**Sus scrofa Uncharacterized protein (BASP1)**

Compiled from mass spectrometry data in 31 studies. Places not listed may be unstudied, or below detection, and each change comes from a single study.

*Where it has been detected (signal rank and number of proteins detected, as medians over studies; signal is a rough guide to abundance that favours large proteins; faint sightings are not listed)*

- cerebral cortex [no. 41 of 4600 (1 study)]
- caudate nucleus [no. 58 of 5100 (1 study)]
- stomach fundus [no. 95 of 2400 (1 study)]
- anterior pituitary cells [no. 160 of 6400 (1 study)]
- endometrium [no. 200 of 5100 (1 study)]
- pancreatic ductal organoids [no. 300 of 8300 (1 study)]
- liver [no. 510 of 5600 (1 study)]
- bladder urothelium [no. 170 of 490 (1 study)]
- lung [no. 540 of 4600 (1 study)]
- duodenum [no. 650 of 3500 (1 study)]
- granulosa cells [no. 690 of 3700 (2 studies, 440 to 940)]
- airway leukocytes [no. 610 of 2400 (1 study)]
- blood plasma [no. 400 of 1000 (1 study)]
- cerebrospinal fluid [no. 350 of 740 (1 study)]
- lung lower lobe [no. 750 of 3200 (1 study)]
- oocytes [no. 560 of 1700 (1 study)]
- distal colon [no. 830 of 3200 (1 study)]
- stomach pylorus [no. 810 of 3000 (1 study)]
- IPEC-J2 cells [no. 720 of 2000 (1 study)]
- lung upper lobe [no. 920 of 2900 (1 study)]
- heart left ventricle [no. 1000 of 3500 (1 study)]
- glomerulus [no. 660 of 1400 (1 study)]
- proximal colon [no. 1100 of 3500 (1 study)]
- lung [no. 1400 of 4200 (2 studies, 470 to 2400)]
- IPEC-J2 cells (Sus scrofa with Salmonella enterica) [no. 1000 of 2100 (1 study)]
- peripheral blood mononuclear cells [no. 1200 of 2800 (1 study)]
- sperm [no. 950 of 1800 (1 study)]
- cecum [no. 1400 of 3500 (1 study)]
- pituitary gland [no. 2000 of 6400 (1 study)]
- pancreas [no. 2200 of 6500 (2 studies, 2000 to 2300)]
- kidney [no. 1600 of 3300 (1 study)]

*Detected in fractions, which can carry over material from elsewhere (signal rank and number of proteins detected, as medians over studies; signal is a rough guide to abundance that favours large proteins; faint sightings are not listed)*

- seminal plasma, extracellular vesicles [no. 13 of 1500 (4 studies, 5 to 20)]
- gastric parietal cells, tubulovesicles [no. 160 of 2400 (1 study)]
- gastric parietal cells, stimulation-associated vesicles [no. 210 of 2400 (1 study)]
- blood plasma, depleted of abundant proteins [no. 330 of 1100 (1 study)]

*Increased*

- Duchenne muscular dystrophy model (DMD exon 52 deletion) vs wild type, in skeletal muscle (tibialis cranialis) of 3.5-month-old pigs: 4.2× (n=3)